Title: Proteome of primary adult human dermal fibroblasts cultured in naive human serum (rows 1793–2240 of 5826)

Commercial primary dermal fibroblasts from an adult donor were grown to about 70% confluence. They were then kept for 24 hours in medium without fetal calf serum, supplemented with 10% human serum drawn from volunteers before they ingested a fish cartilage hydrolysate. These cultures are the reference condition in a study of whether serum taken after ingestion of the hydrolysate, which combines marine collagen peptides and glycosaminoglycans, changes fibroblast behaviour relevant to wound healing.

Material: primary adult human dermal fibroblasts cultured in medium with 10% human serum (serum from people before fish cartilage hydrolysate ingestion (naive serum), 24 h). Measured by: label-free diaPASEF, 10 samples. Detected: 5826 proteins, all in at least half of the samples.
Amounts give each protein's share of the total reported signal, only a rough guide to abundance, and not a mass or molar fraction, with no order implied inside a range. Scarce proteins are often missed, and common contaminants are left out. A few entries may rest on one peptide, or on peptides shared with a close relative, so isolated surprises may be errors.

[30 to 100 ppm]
Gene name	Accession	Protein
AACS	Q86V21	Acetoacetyl-CoA synthetase
AAMDC	Q9H7C9	Mth938 domain-containing protein
ABCF3	Q9NUQ8	ATP-binding cassette sub-family F member 3
ABR	Q12979	Active breakpoint cluster region-related protein
ABRAXAS2	Q15018	BRISC complex subunit Abraxas 2
ACAD9	Q9H845	Complex I assembly factor ACAD9, mitochondrial
ACAT2	Q9BWD1	Acetyl-CoA acetyltransferase, cytosolic
ACSL4	O60488	Long-chain-fatty-acid--CoA ligase 4
ADAM10	O14672	Disintegrin and metalloproteinase domain-containing protein 10
ADAMTS13	Q76LX8	A disintegrin and metalloproteinase with thrombospondin motifs 13
ADO	Q96SZ5	2-aminoethanethiol dioxygenase
ADSL	P30566	Adenylosuccinate lyase
AGPAT1	Q99943	1-acyl-sn-glycerol-3-phosphate acyltransferase alpha
ALDH3A2	P51648	Aldehyde dehydrogenase family 3 member A2
ALG1	Q9BT22	Chitobiosyldiphosphodolichol beta-mannosyltransferase
ALG9	Q9H6U8	Alpha-1,2-mannosyltransferase ALG9
ANAPC7	Q9UJX3	Anaphase-promoting complex subunit 7
ANKH	Q9HCJ1	Mineralization regulator ANKH
ANKHD1	Q8IWZ3	Ankyrin repeat and KH domain-containing protein 1
ANKRD13A	Q8IZ07	Ankyrin repeat domain-containing protein 13A
AP2M1	Q96CW1	AP-2 complex subunit mu
APLP2	Q06481	Amyloid beta precursor like protein 2
APOL1	O14791	Apolipoprotein L1
ARFGAP1	Q8N6T3	ADP-ribosylation factor GTPase-activating protein 1
ARIH1	Q9Y4X5	E3 ubiquitin-protein ligase ARIH1
ARL1	P40616	ADP-ribosylation factor-like protein 1
ARL2BP	Q9Y2Y0	ADP-ribosylation factor-like protein 2-binding protein
ARL8B	Q9NVJ2	ADP-ribosylation factor-like protein 8B
ARPC1A	Q92747	Actin-related protein 2/3 complex subunit 1A
ARPP19	P56211	cAMP-regulated phosphoprotein 19
ASAH1	Q13510	Acid ceramidase
ATP13A1	Q9HD20	Endoplasmic reticulum transmembrane helix translocase
B4GALT1	P15291	Beta-1,4-galactosyltransferase 1
BAG5	Q9UL15	BAG family molecular chaperone regulator 5
BAG6	P46379	Large proline-rich protein BAG6
BET1L	Q9NYM9	BET1-like protein
BICD2	Q8TD16	Protein bicaudal D homolog 2
BLMH	Q13867	Bleomycin hydrolase
BOP1	Q14137	Ribosome biogenesis protein BOP1
BROX	Q5VW32	BRO1 domain-containing protein BROX
BTF3	P20290	Transcription factor BTF3
C1QC	P02747	Complement C1q subcomponent subunit C
C1S	P09871	Complement C1s subcomponent
CACNA2D1	P54289	Voltage-dependent calcium channel subunit alpha-2/delta-1
CAPS	Q13938	Calcyphosin
CARM1	Q86X55	Histone-arginine methyltransferase CARM1
CBX1	P83916	Chromobox protein homolog 1
CCDC171	Q6TFL3	Coiled-coil domain-containing protein 171
CD151	P48509	CD151 antigen
CDC34	P49427	Ubiquitin-conjugating enzyme E2 R1
CDC42EP1	Q00587	Cdc42 effector protein 1
CDC42EP3	Q9UKI2	Cdc42 effector protein 3
CDC73	Q6P1J9	Parafibromin
CDIPT	O14735	CDP-diacylglycerol--inositol 3-phosphatidyltransferase
CEBPB	P17676	CCAAT/enhancer-binding protein beta
CHCHD3	Q9NX63	MICOS complex subunit MIC19
CHD4	Q14839	Chromodomain-helicase-DNA-binding protein 4
CHMP2A	O43633	Charged multivesicular body protein 2a
CHMP2B	Q9UQN3	Charged multivesicular body protein 2b
CHORDC1	Q9UHD1	Cysteine and histidine-rich domain-containing protein 1
CLIP1	P30622	CAP-Gly domain-containing linker protein 1
CLPP	Q16740	ATP-dependent Clp protease proteolytic subunit, mitochondrial
CNOT1	A5YKK6	CCR4-NOT transcription complex subunit 1
CNOT2	Q9NZN8	CCR4-NOT transcription complex subunit 2
CNOT3	O75175	CCR4-NOT transcription complex subunit 3
CNTNAP1	P78357	Contactin-associated protein 1
COG4	Q9H9E3	Conserved oligomeric Golgi complex subunit 4
COL7A1	Q02388	Collagen alpha-1(VII) chain
COPRS	Q9NQ92	Coordinator of PRMT5 and differentiation stimulator
COPS7A	Q9UBW8	COP9 signalosome complex subunit 7a
COX7A2	P14406	Cytochrome c oxidase subunit 7A2, mitochondrial
COX7B	P24311	Cytochrome c oxidase subunit 7B, mitochondrial
CPN2	P22792	Carboxypeptidase N subunit 2
CREB1	P16220	Cyclic AMP-responsive element-binding protein 1
CRYBG1	Q9Y4K1	Beta/gamma crystallin domain-containing protein 1
CSRP2	Q16527	Cysteine and glycine-rich protein 2
CSTF1	Q05048	Cleavage stimulation factor subunit 1
CSTF3	Q12996	Cleavage stimulation factor subunit 3
CTNNB1	P35222	Catenin beta-1
CTTNBP2NL	Q9P2B4	CTTNBP2 N-terminal-like protein
CUL1	Q13616	Cullin-1
CUL3	Q13618	Cullin-3
CUL4A	Q13619	Cullin-4A
CXCL12	P48061	Stromal cell-derived factor 1
DAP3	P51398	Small ribosomal subunit protein mS29
DCTN4	Q9UJW0	Dynactin subunit 4
DDX23	Q9BUQ8	Probable ATP-dependent RNA helicase DDX23
DENND10	Q8TCE6	DENN domain-containing protein 10
DHRS7	Q9Y394	Dehydrogenase/reductase SDR family member 7
DIS3	Q9Y2L1	Exosome complex exonuclease RRP44
DNAJC2	Q99543	DnaJ homolog subfamily C member 2
DNAJC9	Q8WXX5	DnaJ homolog subfamily C member 9
DNM1	Q05193	Dynamin-1
DOCK7	Q96N67	Dedicator of cytokinesis protein 7
DPP7	Q9UHL4	Dipeptidyl peptidase 2
DPP9	Q86TI2	Dipeptidyl peptidase 9
DST	Q03001	Dystonin
DUSP3	P51452	Dual specificity protein phosphatase 3
DYNLT1	P63172	Dynein light chain Tctex-type 1
EBNA1BP2	Q99848	Probable rRNA-processing protein EBP2
ECI2	O75521	Enoyl-CoA delta isomerase 2
EDF1	O60869	Endothelial differentiation-related factor 1
EEF1A2	Q05639	Elongation factor 1-alpha 2
EFL1	Q7Z2Z2	Elongation factor-like GTPase 1
EHBP1L1	Q8N3D4	EH domain-binding protein 1-like protein 1
EIF2D	P41214	Eukaryotic translation initiation factor 2D
EIF4A2	Q14240	Eukaryotic initiation factor 4A-II
EIF4G3	O43432	Eukaryotic translation initiation factor 4 gamma 3
ELAC2	Q9BQ52	Zinc phosphodiesterase ELAC protein 2
EMC3	Q9P0I2	ER membrane protein complex subunit 3
EMP3	P54852	Epithelial membrane protein 3
EPG5	Q9HCE0	Ectopic P granules protein 5 homolog
EPHX1	P07099	Epoxide hydrolase 1
EPS15	P42566	Epidermal growth factor receptor substrate 15
ERBIN	Q96RT1	Erbin
ERCC6	Q03468	DNA excision repair protein ERCC-6
EXOSC6	Q5RKV6	Exosome complex component MTR3
EXOSC9	Q06265	Exosome complex component RRP45
F10	P00742	Coagulation factor X
FAF2	Q96CS3	FAS-associated factor 2
FAHD2A	Q96GK7	Oxaloacetate tautomerase FAHD2A, mitochondrial
FAM184B	Q9ULE4	Protein FAM184B
FAU	P62861	Ubiquitin-like FUBI-ribosomal protein eS30 fusion protein
FDXR	P22570	NADPH:adrenodoxin oxidoreductase, mitochondrial
FEN1	P39748	Flap endonuclease 1
FHOD1	Q9Y613	FH1/FH2 domain-containing protein 1
FILIP1L	Q4L180	Filamin A-interacting protein 1-like
FITM2	Q8N6M3	Acyl-coenzyme A diphosphatase FITM2
FTSJ3	Q8IY81	pre-rRNA 2'-O-ribose RNA methyltransferase FTSJ3
FUNDC2	Q9BWH2	FUN14 domain-containing protein 2
GAA	P10253	Lysosomal alpha-glucosidase
GAK	O14976	Cyclin-G-associated kinase
GALNT7	Q86SF2	N-acetylgalactosaminyltransferase 7
GAMT	Q14353	Guanidinoacetate N-methyltransferase
GBP1	P32455	Guanylate-binding protein 1
GEMIN5	Q8TEQ6	Gem-associated protein 5
GFM1	Q96RP9	Elongation factor G, mitochondrial
GID8	Q9NWU2	Glucose-induced degradation protein 8 homolog
GIT2	Q14161	ARF GTPase-activating protein GIT2
GLT8D1	Q68CQ7	Glycosyltransferase 8 domain-containing protein 1
GNAI1	P63096	Guanine nucleotide-binding protein G(i) subunit alpha-1
GOLGA2	Q08379	Golgin subfamily A member 2
GOLGA4	Q13439	Golgin subfamily A member 4
GOLGB1	Q14789	Golgin subfamily B member 1
GOSR2	O14653	Golgi SNAP receptor complex member 2
GPKOW	Q92917	G-patch domain and KOW motifs-containing protein
GSK3B	P49841	Glycogen synthase kinase-3 beta
GSTK1	Q9Y2Q3	Glutathione S-transferase kappa 1
GTF2F1	P35269	General transcription factor IIF subunit 1
H1-0	P07305	Histone H1.0
HADH	Q16836	Hydroxyacyl-coenzyme A dehydrogenase, mitochondrial
HEXA	P06865	Beta-hexosaminidase subunit alpha
HIGD1A	Q9Y241	HIG1 domain family member 1A, mitochondrial
HPF1	Q9NWY4	Histone PARylation factor 1
HUWE1	Q7Z6Z7	E3 ubiquitin-protein ligase HUWE1
ID1	P41134	DNA-binding protein inhibitor ID-1
IDE	P14735	Insulin-degrading enzyme
IGF2BP1	Q9NZI8	Insulin-like growth factor 2 mRNA-binding protein 1
IMP3	Q9NV31	U3 small nucleolar ribonucleoprotein protein IMP3
INPPL1	O15357	Phosphatidylinositol 3,4,5-trisphosphate 5-phosphatase 2
INTS13	Q9NVM9	Integrator complex subunit 13
IQGAP3	Q86VI3	Ras GTPase-activating-like protein IQGAP3
IRGQ	Q8WZA9	Immunity-related GTPase family Q protein
ITGA3	P26006	Integrin alpha-3
ITPK1	Q13572	Inositol-tetrakisphosphate 1-kinase
KDM1A	O60341	Lysine-specific histone demethylase 1A
KDSR	Q06136	3-ketodihydrosphingosine reductase
KGD4	P82909	Alpha-ketoglutarate dehydrogenase component 4
KIF2A	O00139	Kinesin-like protein KIF2A
KRR1	Q13601	KRR1 small subunit processome component homolog
KYAT3	Q6YP21	Kynurenine--oxoglutarate transaminase 3
LAMB2	P55268	Laminin subunit beta-2
LANCL1	O43813	Glutathione S-transferase LANCL1
LARP4	Q71RC2	La-related protein 4
LCLAT1	Q6UWP7	Lysocardiolipin acyltransferase 1
LEO1	Q8WVC0	RNA polymerase-associated protein LEO1
LGMN	Q99538	Legumain
LNPEP	Q9UIQ6	Leucyl-cystinyl aminopeptidase
LRRC40	Q9H9A6	Leucine-rich repeat-containing protein 40
LSM3	P62310	U6 snRNA-associated Sm-like protein LSm3
LUC7L	Q9NQ29	Putative RNA-binding protein Luc7-like 1
LUZP1	Q86V48	Leucine zipper protein 1
MAD1L1	Q9Y6D9	Mitotic spindle assembly checkpoint protein MAD1
MAN1A1	P33908	Mannosyl-oligosaccharide 1,2-alpha-mannosidase IA
MAP1LC3B2/MAP1LC3B	A6NCE7	Microtubule-associated protein 1 light chain 3 beta 2
MAP2K2	P36507	Dual specificity mitogen-activated protein kinase kinase 2
MAPRE1	Q15691	Microtubule-associated protein RP/EB family member 1
MCAM	P43121	Cell surface glycoprotein MUC18
MIA3	Q5JRA6	Transport and Golgi organization protein 1 homolog
MICALL1	Q8N3F8	MICAL-like protein 1
MINDY3	Q9H8M7	Ubiquitin carboxyl-terminal hydrolase MINDY-3
MLF2	Q15773	Myeloid leukemia factor 2
MOB1B/MOB1A	Q7L9L4	MOB kinase activator 1B
MOCS2	O96007	Molybdopterin synthase catalytic subunit
MPG	P29372	DNA-3-methyladenine glycosylase
MPRIP	Q6WCQ1	Myosin phosphatase Rho-interacting protein
MRPL40	Q9NQ50	Large ribosomal subunit protein mL40
MRPL41	Q8IXM3	Large ribosomal subunit protein mL41
MRPL44	Q9H9J2	Large ribosomal subunit protein mL44
MRPL49	Q13405	Large ribosomal subunit protein mL49
MRPS15	P82914	Small ribosomal subunit protein uS15m
MRPS17	Q9Y2R5	Small ribosomal subunit protein uS17m
MRPS2	Q9Y399	Small ribosomal subunit protein uS2m
MRRF	Q96E11	Ribosome-recycling factor, mitochondrial
MSH2	P43246	DNA mismatch repair protein Msh2
MSH6	P52701	DNA mismatch repair protein Msh6
MTCH1	Q9NZJ7	Mitochondrial carrier homolog 1
MTCH2	Q9Y6C9	Mitochondrial carrier homolog 2
MTMR6	Q9Y217	Phosphatidylinositol-3,5-bisphosphate 3-phosphatase MTMR6
MTOR	P42345	Serine/threonine-protein kinase mTOR
MYCBP	Q99417	c-Myc-binding protein
MYO5A	Q9Y4I1	Unconventional myosin-Va
NAA10	P41227	N-alpha-acetyltransferase 10
NAA25	Q14CX7	N-alpha-acetyltransferase 25, NatB auxiliary subunit
NAA50	Q9GZZ1	N-alpha-acetyltransferase 50
NCBP2	P52298	Nuclear cap-binding protein subunit 2
NCK1	P16333	SH2/SH3 adapter protein NCK1
NCOR2	Q9Y618	Nuclear receptor corepressor 2
NCS1	P62166	Neuronal calcium sensor 1
NDRG1	Q92597	Protein NDRG1
NDUFA4	O00483	Cytochrome c oxidase subunit NDUFA4
NDUFA9	Q16795	NADH dehydrogenase [ubiquinone] 1 alpha subcomplex subunit 9, mitochondrial
NDUFAF3	Q9BU61	NADH dehydrogenase [ubiquinone] 1 alpha subcomplex assembly factor 3
NDUFB3	O43676	NADH dehydrogenase [ubiquinone] 1 beta subcomplex subunit 3
NDUFB8	O95169	NADH dehydrogenase [ubiquinone] 1 beta subcomplex subunit 8, mitochondrial
NDUFB9	Q9Y6M9	NADH dehydrogenase [ubiquinone] 1 beta subcomplex subunit 9
NDUFS3	O75489	NADH dehydrogenase [ubiquinone] iron-sulfur protein 3, mitochondrial
NECAP2	Q9NVZ3	Adaptin ear-binding coat-associated protein 2
NEK9	Q8TD19	Serine/threonine-protein kinase Nek9
NFKBIB	Q15653	NF-kappa-B inhibitor beta
NIPSNAP1	Q9BPW8	Protein NipSnap homolog 1
NIT1	Q86X76	Deaminated glutathione amidase
NOSIP	Q9Y314	Nitric oxide synthase-interacting protein
NR2C2	P49116	Nuclear receptor subfamily 2 group C member 2
NTAN1	Q96AB6	Protein N-terminal asparagine amidohydrolase
NUDCD1	Q96RS6	NudC domain-containing protein 1
NUDCD3	Q8IVD9	NudC domain-containing protein 3
NUDT3	O95989	Diphosphoinositol polyphosphate phosphohydrolase 1
NUP133	Q8WUM0	Nuclear pore complex protein Nup133
NUP214	P35658	Nuclear pore complex protein Nup214
NUP43	Q8NFH3	Nucleoporin Nup43
NUP50	Q9UKX7	Nuclear pore complex protein Nup50
OCIAD1	Q9NX40	OCIA domain-containing protein 1
OGA	O60502	Protein O-GlcNAcase
OPA1	O60313	Dynamin-like GTPase OPA1, mitochondrial
OPTN	Q96CV9	Optineurin
ORM2	P19652	Alpha-1-acid glycoprotein 2
ORMDL2/ORMDL1	Q53FV1	ORM1-like protein 2
P3H3	Q8IVL6	Prolyl 3-hydroxylase 3
PAF1	Q8N7H5	RNA polymerase II-associated factor 1 homolog
PAFAH1B3	Q15102	Platelet-activating factor acetylhydrolase IB subunit alpha1
PAK1	Q13153	Serine/threonine-protein kinase PAK 1
PAWR	Q96IZ0	PRKC apoptosis WT1 regulator protein
PAXX	Q9BUH6	Protein PAXX
PBK	Q96KB5	Lymphokine-activated killer T-cell-originated protein kinase
PCK2	Q16822	Phosphoenolpyruvate carboxykinase [GTP], mitochondrial
PCNP	Q8WW12	PEST proteolytic signal-containing nuclear protein
PDXDC1	Q6P996	Pyridoxal-dependent decarboxylase domain-containing protein 1
PEA15	Q15121	Astrocytic phosphoprotein PEA-15
PEF1	Q9UBV8	Peflin
PELP1	Q8IZL8	Proline-, glutamic acid- and leucine-rich protein 1
PEPD	P12955	Xaa-Pro dipeptidase
PEX19	P40855	Peroxisomal biogenesis factor 19
PGAM5	Q96HS1	Serine/threonine-protein phosphatase PGAM5, mitochondrial
PGP	A6NDG6	Glycerol-3-phosphate phosphatase
PIN4	Q9Y237	Peptidyl-prolyl cis-trans isomerase NIMA-interacting 4
PKN1	Q16512	Serine/threonine-protein kinase N1
PLA2G15	Q8NCC3	Lysosomal phospholipase A and acyltransferase
PLCB4	Q15147	1-phosphatidylinositol 4,5-bisphosphate phosphodiesterase beta-4
PNKD	Q8N490	Probable thioesterase PNKD
PNPO	Q9NVS9	Pyridoxine-5'-phosphate oxidase
PNPT1	Q8TCS8	Polyribonucleotide nucleotidyltransferase 1, mitochondrial
POFUT2	Q9Y2G5	GDP-fucose protein O-fucosyltransferase 2
PPCS	Q9HAB8	Phosphopantothenate--cysteine ligase
PPIL3	Q9H2H8	Peptidyl-prolyl cis-trans isomerase-like 3
PPIP5K2	O43314	Inositol hexakisphosphate and diphosphoinositol-pentakisphosphate kinase 2
PPP1R9B	Q96SB3	Neurabin-2
PPP3R1	P63098	Calcineurin subunit B type 1
PPP4C	P60510	Serine/threonine-protein phosphatase 4 catalytic subunit
PPP6R3	Q5H9R7	Serine/threonine-protein phosphatase 6 regulatory subunit 3
PRAF2	O60831	PRA1 family protein 2
PRCP	P42785	Lysosomal Pro-X carboxypeptidase
PREB	Q9HCU5	Guanine nucleotide-exchange factor SEC12
PRKG1	Q13976	cGMP-dependent protein kinase 1
PRRC1	Q96M27	Protein PRRC1
PSAP	P07602	Prosaposin
PSMB8	P28062	Proteasome subunit beta type-8
PSMD8	P48556	26S proteasome non-ATPase regulatory subunit 8
PTGIS	Q16647	Prostacyclin synthase
PTK2	Q05397	Focal adhesion kinase 1
PTK7	Q13308	Inactive tyrosine-protein kinase 7
PTP4A1	Q93096	Protein tyrosine phosphatase type IVA 1
PTPN23	Q9H3S7	Tyrosine-protein phosphatase non-receptor type 23
PUDP	Q08623	Pseudouridine-5'-phosphatase
PXDN	Q92626	Peroxidasin homolog
PYCR1	P32322	Pyrroline-5-carboxylate reductase 1, mitochondrial
QDPR	P09417	Dihydropteridine reductase
QSOX1	O00391	Sulfhydryl oxidase 1
RAB22A	Q9UL26	Ras-related protein Rab-22A
RAB23	Q9ULC3	Ras-related protein Rab-23
RAB32	Q13637	Ras-related protein Rab-32
RAB35	Q15286	Ras-related protein Rab-35
RAB3D	O95716	Ras-related protein Rab-3D
RAB9A	P51151	Ras-related protein Rab-9A
RABEP2	Q9H5N1	Rab GTPase-binding effector protein 2
RABGAP1	Q9Y3P9	Rab GTPase-activating protein 1
RABGEF1	Q9UJ41	Rab5 GDP/GTP exchange factor
RABL3	Q5HYI8	Rab-like protein 3
RAD50	Q92878	DNA repair protein RAD50
RALY	Q9UKM9	RNA-binding protein Raly
RANBP3	Q9H6Z4	Ran-binding protein 3
RANBP9	Q96S59	Ran-binding protein 9
RBM17	Q96I25	Splicing factor 45
RBMS1	P29558	RNA-binding motif, single-stranded-interacting protein 1
RBMS2	Q15434	RNA-binding motif, single-stranded-interacting protein 2
RBPJ	Q06330	Recombining binding protein suppressor of hairless
RCN2	Q14257	Reticulocalbin-2
RDH11	Q8TC12	Retinol dehydrogenase 11
RFC2	P35250	Replication factor C subunit 2
RFTN1	Q14699	Raftlin
RIDA	P52758	2-iminobutanoate/2-iminopropanoate deaminase
RIN1	Q13671	Ras and Rab interactor 1
RNASEH1	O60930	Ribonuclease H1
RNF126	Q9BV68	E3 ubiquitin-protein ligase RNF126
RNF214	Q8ND24	RING finger protein 214
ROCK1	Q13464	Rho-associated protein kinase 1
ROCK2	O75116	Rho-associated protein kinase 2
RPA3	P35244	Replication protein A 14 kDa subunit
RPL34	P49207	Large ribosomal subunit protein eL34
RRP9	O43818	U3 small nucleolar RNA-interacting protein 2
RWDD4	Q6NW29	RWD domain-containing protein 4
SAMM50	Q9Y512	Sorting and assembly machinery component 50 homolog
SCFD1	Q8WVM8	Sec1 family domain-containing protein 1
SCRIB	Q14160	Protein scribble homolog
SCYL1	Q96KG9	N-terminal kinase-like protein
SELENOT	P62341	Thioredoxin reductase-like selenoprotein T
SEPTIN8	Q92599	Septin-8
SF3A2	Q15428	Splicing factor 3A subunit 2
SGCE	O43556	Epsilon-sarcoglycan
SGSH	P51688	N-sulphoglucosamine sulphohydrolase
SH2D4A	Q9H788	SH2 domain-containing protein 4A
SH3BP4	Q9P0V3	SH3 domain-binding protein 4
SH3PXD2B	A1X283	SH3 and PX domain-containing protein 2B
SHOC2	Q9UQ13	Leucine-rich repeat protein SHOC-2
SIPA1	Q96FS4	Signal-induced proliferation-associated protein 1
SLC12A2	P55011	Solute carrier family 12 member 2
SLC20A1	Q8WUM9	Sodium-dependent phosphate transporter 1
SLC25A12	O75746	Electrogenic aspartate/glutamate antiporter SLC25A12, mitochondrial
SLC25A13	Q9UJS0	Electrogenic aspartate/glutamate antiporter SLC25A13, mitochondrial
SLC25A46	Q96AG3	Mitochondrial outer membrane protein SLC25A46
SLC27A4	Q6P1M0	Long-chain fatty acid transport protein 4
SLC2A10	O95528	Solute carrier family 2, facilitated glucose transporter member 10
SLC30A1	Q9Y6M5	Proton-coupled zinc antiporter SLC30A1
SLC38A10	Q9HBR0	Solute carrier family 38 member 10
SLC6A6	P31641	Sodium- and chloride-dependent taurine transporter
SMAP2	Q8WU79	Stromal membrane-associated protein 2
SMARCA5	O60264	SWI/SNF-related matrix-associated actin-dependent regulator of chromatin subfamily A member 5
SMARCB1	Q12824	SWI/SNF-related matrix-associated actin-dependent regulator of chromatin subfamily B member 1
SMIM20	Q8N5G0	Small integral membrane protein 20
SNRPB2	P08579	U2 small nuclear ribonucleoprotein B''
SNX18	Q96RF0	Sorting nexin-18
SNX27	Q96L92	Sorting nexin-27
SNX4	O95219	Sorting nexin-4
SNX6	Q9UNH7	Sorting nexin-6
SP100	P23497	Nuclear autoantigen Sp-100
SRC	P12931	Proto-oncogene tyrosine-protein kinase Src
SRGAP2	O75044	SLIT-ROBO Rho GTPase-activating protein 2
SRP54	P61011	Signal recognition particle subunit SRP54
SRPRA	P08240	Signal recognition particle receptor subunit alpha
SRXN1	Q9BYN0	Sulfiredoxin-1
SSU72	Q9NP77	RNA polymerase II subunit A C-terminal domain phosphatase SSU72
STAT2	P52630	Signal transducer and activator of transcription 2
STAT3	P40763	Signal transducer and activator of transcription 3
STAT6	P42226	Signal transducer and activator of transcription 6
STIM1	Q13586	Stromal interaction molecule 1
STK11IP	Q8N1F8	Serine/threonine-protein kinase 11-interacting protein
STK3	Q13188	Serine/threonine-protein kinase 3
STRIP1	Q5VSL9	Striatin-interacting protein 1
STX10	O60499	Syntaxin-10
STX8	Q9UNK0	Syntaxin-8
STXBP1	P61764	Syntaxin-binding protein 1
STXBP3	O00186	Syntaxin-binding protein 3
SUMF2	Q8NBJ7	Inactive C-alpha-formylglycine-generating enzyme 2
SUPT5H	O00267	Transcription elongation factor SPT5
SYAP1	Q96A49	Synapse-associated protein 1
SYNE1	Q8NF91	Nesprin-1
TBCC	Q15814	Tubulin-specific chaperone C
TBL2	Q9Y4P3	Transducin beta-like protein 2
TCEA1	P23193	Transcription elongation factor A protein 1
TEX264	Q9Y6I9	Testis-expressed protein 264
TIGAR	Q9NQ88	Fructose-2,6-bisphosphatase TIGAR
TIMM10	P62072	Mitochondrial import inner membrane translocase subunit Tim10
TIMP1	P01033	Metalloproteinase inhibitor 1
TJP2	Q9UDY2	Tight junction protein 2
TM9SF1	O15321	Transmembrane 9 superfamily member 1
TM9SF3	Q9HD45	Transmembrane 9 superfamily member 3
TMBIM1	Q969X1	Protein lifeguard 3
TMED10	P49755	Transmembrane emp24 domain-containing protein 10
TMED2	Q15363	Transmembrane emp24 domain-containing protein 2
TMED7	Q9Y3B3	Transmembrane emp24 domain-containing protein 7
TMEM104	Q8NE00	Transmembrane protein 104
TMEM230	Q96A57	Transmembrane protein 230
TMEM30A	Q9NV96	Cell cycle control protein 50A
TMUB1	Q9BVT8	Transmembrane and ubiquitin-like domain-containing protein 1
TMX4	Q9H1E5	Thioredoxin-related transmembrane protein 4
TNPO3	Q9Y5L0	Transportin-3
TONSL	Q96HA7	Tonsoku-like protein
TOP2A	P11388	DNA topoisomerase 2-alpha
TOR1A	O14656	Torsin-1A
TP53BP1	Q12888	TP53-binding protein 1
TP53I3	Q53FA7	Quinone oxidoreductase PIG3
TRIP11	Q15643	Thyroid receptor-interacting protein 11
TRIP13	Q15645	Pachytene checkpoint protein 2 homolog
TRMT1	Q9NXH9	tRNA (guanine(26)-N(2))-dimethyltransferase
TUBB2B	Q9BVA1	Tubulin beta-2B chain
TUBG1	P23258	Tubulin gamma-1 chain
TXNL4A	P83876	Thioredoxin-like protein 4A
UBAP1	Q9NZ09	Ubiquitin-associated protein 1
UBAP2	Q5T6F2	Ubiquitin-associated protein 2
UBE2S	Q16763	Ubiquitin-conjugating enzyme E2 S
UBE2Z	Q9H832	Ubiquitin-conjugating enzyme E2 Z
UBE3C	Q15386	Ubiquitin-protein ligase E3C
UBQLN2	Q9UHD9	Ubiquilin-2
UBXN4	Q92575	UBX domain-containing protein 4
UBXN6	Q9BZV1	UBX domain-containing protein 6
UCK2	Q9BZX2	Uridine-cytidine kinase 2
UFL1	O94874	E3 UFM1-protein ligase 1
USP10	Q14694	Ubiquitin carboxyl-terminal hydrolase 10
USP24	Q9UPU5	Ubiquitin carboxyl-terminal hydrolase 24
VPS39	Q96JC1	Vam6/Vps39-like protein
WASHC2C	Q9Y4E1	WASH complex subunit 2C
WASHC5	Q12768	WASH complex subunit 5
WBP11	Q9Y2W2	WW domain-binding protein 11
WDR36	Q8NI36	WD repeat-containing protein 36
WDR77	Q9BQA1	Methylosome protein WDR77
WFS1	O76024	Wolframin
WIPI1	Q5MNZ9	WD repeat domain phosphoinositide-interacting protein 1
WNK1	Q9H4A3	Serine/threonine-protein kinase WNK1
WRAP53	Q9BUR4	Telomerase Cajal body protein 1
XPNPEP1	Q9NQW7	Xaa-Pro aminopeptidase 1
XPO7	Q9UIA9	Exportin-7
YES1	P07947	Tyrosine-protein kinase Yes
YLPM1	P49750	YLP motif-containing protein 1
ZC3H14	Q6PJT7	Zinc finger CCCH domain-containing protein 14
ZC3HC1	Q86WB0	Zinc finger C3HC-type protein 1
ZNF428	Q96B54	Zinc finger protein 428
ZNRD2	O60232	Protein ZNRD2
ZRANB2	O95218	Zinc finger Ran-binding domain-containing protein 2